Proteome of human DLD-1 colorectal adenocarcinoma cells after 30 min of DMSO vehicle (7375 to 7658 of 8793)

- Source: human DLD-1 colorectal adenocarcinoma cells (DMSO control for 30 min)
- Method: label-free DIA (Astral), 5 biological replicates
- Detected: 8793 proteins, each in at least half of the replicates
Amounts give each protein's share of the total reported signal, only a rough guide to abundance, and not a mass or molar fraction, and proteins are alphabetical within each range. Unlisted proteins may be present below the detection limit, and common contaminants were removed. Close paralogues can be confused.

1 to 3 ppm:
- ABHD17C, Alpha/beta hydrolase domain-containing protein 17C [Q6PCB6]
- ABHD5, 1-acylglycerol-3-phosphate O-acyltransferase ABHD5 [Q8WTS1]
- ADA, Adenosine deaminase [P00813]
- ADARB1, Double-stranded RNA-specific editase 1 [P78563]
- ADCK1, AarF domain-containing protein kinase 1 [Q86TW2]
- ADCY9, Adenylate cyclase type 9 [O60503]
- ADNP2, Activity-dependent neuroprotector homeobox protein 2 [Q6IQ32]
- AFAP1, Actin filament-associated protein 1 [Q8N556]
- AKAP5, A-kinase anchor protein 5 [P24588]
- ALDH1A3, Retinaldehyde dehydrogenase 3 [P47895]
- ALG14, UDP-N-acetylglucosamine transferase subunit ALG14 [Q96F25]
- ANAPC11, Anaphase-promoting complex subunit 11 [Q9NYG5]
- ANK2, Ankyrin-2 [Q01484]
- AP4S1, AP-4 complex subunit sigma-1 [Q9Y587]
- AP5M1, AP-5 complex subunit mu-1 [Q9H0R1]
- APBA3, Amyloid-beta A4 precursor protein-binding family A member 3 [O96018]
- APEX2, DNA-(apurinic or apyrimidinic site) endonuclease 2 [Q9UBZ4]
- ARHGAP19, Rho GTPase-activating protein 19 [Q14CB8]
- ARHGEF26, Rho guanine nucleotide exchange factor 26 [Q96DR7]
- ARL5A, ADP-ribosylation factor-like protein 5A [Q9Y689]
- ARSA, Arylsulfatase A [P15289]
- ASB1, Ankyrin repeat and SOCS box protein 1 [Q9Y576]
- ASCL2, Achaete-scute homolog 2 [Q99929]
- ATG14, Beclin 1-associated autophagy-related key regulator [Q6ZNE5]
- ATG4C, Cysteine protease ATG4C [Q96DT6]
- ATPSCKMT, ATP synthase subunit C lysine N-methyltransferase [Q6P4H8]
- B4GALT7, Beta-1,4-galactosyltransferase 7 [Q9UBV7]
- BAZ2B, Bromodomain adjacent to zinc finger domain protein 2B [Q9UIF8]
- BHLHA15, Class A basic helix-loop-helix protein 15 [Q7RTS1]
- BMPR1A, Bone morphogenetic protein receptor type-1A [P36894]
- BRIP1, Fanconi anemia group J protein [Q9BX63]
- BSCL2, Seipin [Q96G97]
- BTBD2, BTB/POZ domain-containing protein 2 [Q9BX70]
- BTD, Biotinidase [P43251]
- C9orf72, Guanine nucleotide exchange factor C9orf72 [Q96LT7]
- CARD8, Caspase recruitment domain-containing protein 8 [Q9Y2G2]
- CBX2, Chromobox protein homolog 2 [Q14781]
- CCDC102A, Coiled-coil domain-containing protein 102A [Q96A19]
- CCDC126, Coiled-coil domain-containing protein 126 [Q96EE4]
- CCDC28A, Coiled-coil domain-containing protein 28A [Q8IWP9]
- CCDC85B, Coiled-coil domain-containing protein 85B [Q15834]
- CCNE1, G1/S-specific cyclin-E1 [P24864]
- CDC42EP3, Cdc42 effector protein 3 [Q9UKI2]
- CDK19, Cyclin-dependent kinase 19 [Q9BWU1]
- CDKN2C, Cyclin-dependent kinase 4 inhibitor C [P42773]
- CEBPZOS, Protein CEBPZOS [A8MTT3]
- CENPN, Centromere protein N [Q96H22]
- CEP57, Centrosomal protein of 57 kDa [Q86XR8]
- CEP68, Centrosomal protein of 68 kDa [Q76N32]
- CFAP410, Cilia- and flagella-associated protein 410 [O43822]
- CHSY1, Chondroitin sulfate synthase 1 [Q86X52]
- CNTROB, Centrobin [Q8N137]
- CPEB2, Cytoplasmic polyadenylation element-binding protein 2 [Q7Z5Q1]
- CPEB4, Cytoplasmic polyadenylation element-binding protein 4 [Q17RY0]
- CPN1, Carboxypeptidase N catalytic chain [P15169]
- CRTC2, CREB-regulated transcription coactivator 2 [Q53ET0]
- CRY1, Cryptochrome-1 [Q16526]
- CSF1, Macrophage colony-stimulating factor 1 [P09603]
- CSGALNACT2, Chondroitin sulfate N-acetylgalactosaminyltransferase 2 [Q8N6G5]
- CXCL16, C-X-C motif chemokine 16 [Q9H2A7]
- DCAF12, DDB1- and CUL4-associated factor 12 [Q5T6F0]
- DCDC2, Doublecortin domain-containing protein 2 [Q9UHG0]
- DCP1B, mRNA-decapping enzyme 1B [Q8IZD4]
- DENND1A, DENN domain-containing protein 1A [Q8TEH3]
- DGKQ, Diacylglycerol kinase theta [P52824]
- DHRS4, Dehydrogenase/reductase SDR family member 4 [Q9BTZ2]
- DONSON, Protein downstream neighbor of Son [Q9NYP3]
- DPP8, Dipeptidyl peptidase 8 [Q6V1X1]
- DTWD1, tRNA-uridine aminocarboxypropyltransferase 1 [Q8N5C7]
- EAF2, ELL-associated factor 2 [Q96CJ1]
- ELAC1, Zinc phosphodiesterase ELAC protein 1 [Q9H777]
- ENGASE, Cytosolic endo-beta-N-acetylglucosaminidase [Q8NFI3]
- EPC1, Enhancer of polycomb homolog 1 [Q9H2F5]
- ETV3, ETS translocation variant 3 [P41162]
- F10, Coagulation factor X [P00742]
- FAM117B, Protein FAM117B [Q6P1L5]
- FAM161A, Protein FAM161A [Q3B820]
- FAM168A, Protein FAM168A [Q92567]
- FAM76A, Protein FAM76A [Q8TAV0]
- FAM83F, Protein FAM83F [Q8NEG4]
- FANCG, Fanconi anemia group G protein [O15287]
- FASTKD1, FAST kinase domain-containing protein 1, mitochondrial [Q53R41]
- FBLIM1, Filamin-binding LIM protein 1 [Q8WUP2]
- FBRS, Probable fibrosin-1 [Q9HAH7]
- FBXL17, F-box/LRR-repeat protein 17 [Q9UF56]
- FBXL8, F-box/LRR-repeat protein 8 [Q96CD0]
- FBXO33, F-box only protein 33 [Q7Z6M2]
- FBXO38, F-box only protein 38 [Q6PIJ6]
- FCHSD2, F-BAR and double SH3 domains protein 2 [O94868]
- FEM1A, Protein fem-1 homolog A [Q9BSK4]
- FER, Tyrosine-protein kinase Fer [P16591]
- FERRY3, Ferry endosomal RAB5 effector complex subunit 3 [Q9NQ89]
- FGF2, Fibroblast growth factor 2 [P09038]
- FHIP2B, FHF complex subunit HOOK-interacting protein 2B [Q86V87]
- FKRP, Ribitol 5-phosphate transferase FKRP [Q9H9S5]
- FOXO3, Forkhead box protein O3 [O43524]
- FRMD5, FERM domain-containing protein 5 [Q7Z6J6]
- FRRS1, Ferric-chelate reductase 1 [Q6ZNA5]
- FSTL1, Follistatin-related protein 1 [Q12841]
- GARRE1, Granule associated Rac and RHOG effector protein 1 [O15063]
- GGT1, Glutathione hydrolase 1 proenzyme [P19440]
- GINM1, Glycoprotein integral membrane protein 1 [Q9NU53]
- GNA12, Guanine nucleotide-binding protein subunit alpha-12 [Q03113]
- GON4L, GON-4-like protein [Q3T8J9]
- GPAM, Glycerol-3-phosphate acyltransferase 1, mitochondrial [Q9HCL2]
- GPATCH2, G patch domain-containing protein 2 [Q9NW75]
- GPRIN1, G protein-regulated inducer of neurite outgrowth 1 [Q7Z2K8]
- GTPBP2, GTP-binding protein 2 [Q9BX10]
- GTPBP8, GTP-binding protein 8 [Q8N3Z3]
- HELB, DNA helicase B [Q8NG08]
- HERC6, Probable E3 ubiquitin-protein ligase HERC6 [Q8IVU3]
- HRH1, Histamine H1 receptor [P35367]
- HYKK, Hydroxylysine kinase [A2RU49]
- ICE2, Little elongation complex subunit 2 [Q659A1]
- IFRD1, Interferon-related developmental regulator 1 [O00458]
- IL10RB, Interleukin-10 receptor subunit beta [Q08334]
- ING4, Inhibitor of growth protein 4 [Q9UNL4]
- IPMK, Inositol polyphosphate multikinase [Q8NFU5]
- ITPRIPL2, Inositol 1,4,5-trisphosphate receptor-interacting protein-like 2 [Q3MIP1]
- JADE2, E3 ubiquitin-protein ligase Jade-2 [Q9NQC1]
- JAG1, Protein jagged-1 [P78504]
- JARID2, Protein Jumonji [Q92833]
- JDP2, Jun dimerization protein 2 [Q8WYK2]
- JMJD4, 2-oxoglutarate and iron-dependent oxygenase JMJD4 [Q9H9V9]
- JTB, Protein JTB [O76095]
- KANSL3, KAT8 regulatory NSL complex subunit 3 [Q9P2N6]
- KBTBD11, Kelch repeat and BTB domain-containing protein 11 [O94819]
- KDELR3, ER lumen protein-retaining receptor 3 [O43731]
- KIFC3, Kinesin-like protein KIFC3 [Q9BVG8]
- KLHDC2, Kelch domain-containing protein 2 [Q9Y2U9]
- KLHL5, Kelch-like protein 5 [Q96PQ7]
- KMT2D, Histone-lysine N-methyltransferase 2D [O14686]
- KXD1, KxDL motif-containing protein 1 [Q9BQD3]
- LIMK2, LIM domain kinase 2 [P53671]
- LPIN2, Phosphatidate phosphatase LPIN2 [Q92539]
- LRR1, Leucine-rich repeat protein 1 [Q96L50]
- LRRC75A, Leucine-rich repeat-containing protein 75A [Q8NAA5]
- MANEAL, Glycoprotein endo-alpha-1,2-mannosidase-like protein [Q5VSG8]
- MAP3K1, Mitogen-activated protein kinase kinase kinase 1 [Q13233]
- MAP3K21, Mitogen-activated protein kinase kinase kinase 21 [Q5TCX8]
- MAP3K3, Mitogen-activated protein kinase kinase kinase 3 [Q99759]
- MAPK12, Mitogen-activated protein kinase 12 [P53778]
- MAST3, Microtubule-associated serine/threonine-protein kinase 3 [O60307]
- MCF2L, Guanine nucleotide exchange factor DBS [O15068]
- MFSD3, Major facilitator superfamily domain-containing protein 3 [Q96ES6]
- MGAT4A, Alpha-1,3-mannosyl-glycoprotein 4-beta-N-acetylglucosaminyltransferase A [Q9UM21]
- MPND, MPN domain-containing protein [Q8N594]
- MRC2, C-type mannose receptor 2 [Q9UBG0]
- MREG, Melanoregulin [Q8N565]
- MRFAP1L2, MORF4 family associated protein 1 like 2 [B2RBV5]
- MRTFA, Myocardin-related transcription factor A [Q969V6]
- MTFR2, Mitochondrial fission regulator 2 [Q6P444]
- MUC20, Mucin-20 [Q8N307]
- MUTYH, Adenine DNA glycosylase [Q9UIF7]
- NAT1, Arylamine N-acetyltransferase 1 [P18440]
- NCOA1, Nuclear receptor coactivator 1 [Q15788]
- NDEL1, Nuclear distribution protein nudE-like 1 [Q9GZM8]
- NFATC3, Nuclear factor of activated T-cells, cytoplasmic 3 [Q12968]
- NICOL1, NELL2-interacting cell ontogeny regulator 1 [Q5BLP8]
- NIPAL3, NIPA-like protein 3 [Q6P499]
- NOTCH1, Neurogenic locus notch homolog protein 1 [P46531]
- ORMDL3, ORM1-like protein 3 [Q8N138]
- OTUD1, OTU domain-containing protein 1 [Q5VV17]
- OTUD5, OTU domain-containing protein 5 [Q96G74]
- PCSK9, Proprotein convertase subtilisin/kexin type 9 [Q8NBP7]
- PCTP, Phosphatidylcholine transfer protein [Q9UKL6]
- PEX12, Peroxisome assembly protein 12 [O00623]
- PGGHG, Protein-glucosylgalactosylhydroxylysine glucosidase [Q32M88]
- PHKA1, Phosphorylase b kinase regulatory subunit alpha, skeletal muscle isoform [P46020]
- PHKA2, Phosphorylase b kinase regulatory subunit alpha, liver isoform [P46019]
- PHLPP1, PH domain leucine-rich repeat-containing protein phosphatase 1 [O60346]
- PIGB, GPI alpha-1,2-mannosyltransferase 3 [Q92521]
- PIGL, N-acetylglucosaminyl-phosphatidylinositol de-N-acetylase [Q9Y2B2]
- PIGW, Glucosaminyl-phosphatidylinositol-acyltransferase PIGW [Q7Z7B1]
- PLPP3, Phospholipid phosphatase 3 [O14495]
- PNMA1, Paraneoplastic antigen Ma1 [Q8ND90]
- POC5, Centrosomal protein POC5 [Q8NA72]
- POGLUT2, Protein O-glucosyltransferase 2 [Q6UW63]
- POLG, DNA polymerase subunit gamma-1 [P54098]
- POMGNT1, Protein O-linked-mannose beta-1,2-N-acetylglucosaminyltransferase 1 [Q8WZA1]
- POMT1, Protein O-mannosyl-transferase 1 [Q9Y6A1]
- POT1, Protection of telomeres protein 1 [Q9NUX5]
- PPP1R35, Protein phosphatase 1 regulatory subunit 35 [Q8TAP8]
- PPP2R3A, Serine/threonine-protein phosphatase 2A regulatory subunit B'' subunit alpha [Q06190]
- PPT2, Lysosomal thioesterase PPT2 [Q9UMR5]
- PPTC7, Protein phosphatase PTC7 homolog [Q8NI37]
- PRDM2, PR domain zinc finger protein 2 [Q13029]
- PRKCE, Protein kinase C epsilon type [Q02156]
- PROS1, Vitamin K-dependent protein S [P07225]
- PWWP2B, PWWP domain-containing protein 2B [Q6NUJ5]
- R3HDM2, R3H domain-containing protein 2 [Q9Y2K5]
- RAB28, Ras-related protein Rab-28 [P51157]
- RAD51B, DNA repair protein RAD51 homolog 2 [O15315]
- RAD54B, DNA repair and recombination protein RAD54B [Q9Y620]
- RAD9A, Cell cycle checkpoint control protein RAD9A [Q99638]
- RBBP8, DNA endonuclease RBBP8 [Q99708]
- RBKS, Ribokinase [Q9H477]
- RETREG1, Reticulophagy regulator 1 [Q9H6L5]
- REX1BD, Required for excision 1-B domain-containing protein [Q96EN9]
- RFX7, DNA-binding protein RFX7 [Q2KHR2]
- RHBDF1, Inactive rhomboid protein 1 [Q96CC6]
- RILPL2, RILP-like protein 2 [Q969X0]
- RNF130, E3 ubiquitin-protein ligase RNF130 [Q86XS8]
- RNF146, E3 ubiquitin-protein ligase RNF146 [Q9NTX7]
- RNF4, E3 ubiquitin-protein ligase RNF4 [P78317]
- ROGDI, Protein rogdi homolog [Q9GZN7]
- RPUSD1, RNA pseudouridylate synthase domain-containing protein 1 [Q9UJJ7]
- RPUSD4, Pseudouridylate synthase RPUSD4, mitochondrial [Q96CM3]
- RRN3, RNA polymerase I-specific transcription initiation factor RRN3 [Q9NYV6]
- RTTN, Rotatin [Q86VV8]
- RUFY3, Protein RUFY3 [Q7L099]
- SAMD12, Sterile alpha motif domain-containing protein 12 [Q8N8I0]
- SAP30L, Histone deacetylase complex subunit SAP30L [Q9HAJ7]
- SBF2, Myotubularin-related protein 13 [Q86WG5]
- SDCCAG8, Serologically defined colon cancer antigen 8 [Q86SQ7]
- SELENOS, Selenoprotein S [Q9BQE4]
- SEMA3B, Semaphorin-3B [Q13214]
- SEPSECS, O-phosphoseryl-tRNA(Sec) selenium transferase [Q9HD40]
- SETD6, N-lysine methyltransferase SETD6 [Q8TBK2]
- SEZ6L2, Seizure 6-like protein 2 [Q6UXD5]
- SGK3, Serine/threonine-protein kinase Sgk3 [Q96BR1]
- SHQ1, Protein SHQ1 homolog [Q6PI26]
- SIRT7, NAD-dependent protein deacetylase sirtuin-7 [Q9NRC8]
- SLC12A8, Solute carrier family 12 member 8 [A0AV02]
- SLC15A4, Solute carrier family 15 member 4 [Q8N697]
- SLC25A36, Solute carrier family 25 member 36 [Q96CQ1]
- SLC26A2, Sulfate transporter [P50443]
- SLC29A3, Equilibrative nucleoside transporter 3 [Q9BZD2]
- SLC2A4, Solute carrier family 2, facilitated glucose transporter member 4 [P14672]
- SLC37A4, Glucose-6-phosphate exchanger SLC37A4 [O43826]
- SLC66A2, Solute carrier family 66 member 2 [Q8N2U9]
- SLC6A6, Sodium- and chloride-dependent taurine transporter [P31641]
- SLCO4A1, Solute carrier organic anion transporter family member 4A1 [Q96BD0]
- SLX4IP, Protein SLX4IP [Q5VYV7]
- SMG6, Telomerase-binding protein EST1A [Q86US8]
- SNAP47, Synaptosomal-associated protein 47 [Q5SQN1]
- SNRNP35, U11/U12 small nuclear ribonucleoprotein 35 kDa protein [Q16560]
- SNX19, Sorting nexin-19 [Q92543]
- SP6, Transcription factor Sp6 [Q3SY56]
- ST6GALNAC4, Alpha-N-acetyl-neuraminyl-2,3-beta-galactosyl-1,3-N-acetyl-galactosaminide alpha-2,6-sialyltransferase [Q9H4F1]
- STARD3, StAR-related lipid transfer protein 3 [Q14849]
- SUV39H1, Histone-lysine N-methyltransferase SUV39H1 [O43463]
- SWI5, DNA repair protein SWI5 homolog [Q1ZZU3]
- TBC1D12, TBC1 domain family member 12 [O60347]
- TBCK, TBC domain-containing protein kinase-like protein [Q8TEA7]
- TCHP, Trichoplein keratin filament-binding protein [Q9BT92]
- TEC, Tyrosine-protein kinase Tec [P42680]
- TECPR2, Tectonin beta-propeller repeat-containing protein 2 [O15040]
- TGFBR2, TGF-beta receptor type-2 [P37173]
- THNSL2, Threonine synthase-like 2 [Q86YJ6]
- TINF2, TERF1-interacting nuclear factor 2 [Q9BSI4]
- TMC4, Voltage-gated chloride channel TMC4 [Q7Z404]
- TMC5, Transmembrane channel-like protein 5 [Q6UXY8]
- TMCO6, Transmembrane and coiled-coil domain-containing protein 6 [Q96DC7]
- TMEM231, Transmembrane protein 231 [Q9H6L2]
- TPCN1, Two pore channel protein 1 [Q9ULQ1]
- TRAF3, TNF receptor-associated factor 3 [Q13114]
- TRAF7, E3 ubiquitin-protein ligase TRAF7 [Q6Q0C0]
- TRIM13, E3 ubiquitin-protein ligase TRIM13 [O60858]
- TRPC4AP, Short transient receptor potential channel 4-associated protein [Q8TEL6]
- TRPS1, Zinc finger transcription factor Trps1 [Q9UHF7]
- TTC31, Tetratricopeptide repeat protein 31 [Q49AM3]
- UBL3, Ubiquitin-like protein 3 [O95164]
- UNC13B, Protein unc-13 homolog B [O14795]
- UQCC5, Ubiquinol-cytochrome c reductase complex assembly factor 5 [Q8WVI0]
- USP54, Ubiquitin carboxyl-terminal hydrolase 54 [Q70EL1]
- UST, Uronyl 2-sulfotransferase [Q9Y2C2]
- VPS54, Vacuolar protein sorting-associated protein 54 [Q9P1Q0]
- VRK3, Serine/threonine-protein kinase VRK3 [Q8IV63]
- YDJC, Carbohydrate deacetylase [A8MPS7]
- ZBTB2, Zinc finger and BTB domain-containing protein 2 [Q8N680]
- ZBTB48, Zinc finger and BTB domain-containing protein 48 [P10074]
- ZC3H6, Zinc finger CCCH domain-containing protein 6 [P61129]
- ZDHHC6, Palmitoyltransferase ZDHHC6 [Q9H6R6]
- ZDHHC9, Palmitoyltransferase ZDHHC9 [Q9Y397]
- ZFP1, Zinc finger protein 1 homolog [Q6P2D0]
- ZNF131, Zinc finger protein 131 [P52739]
- ZNF286A, Zinc finger protein 286A [Q9HBT8]
- ZNF292, Zinc finger protein 292 [O60281]
- ZNF324, Zinc finger protein 324A [O75467]
- ZNF408, Zinc finger protein 408 [Q9H9D4]
- ZNF691, Zinc finger protein 691 [Q5VV52]
- ZNF771, Zinc finger protein 771 [Q7L3S4]
- ZSCAN21, Zinc finger and SCAN domain-containing protein 21 [Q9Y5A6]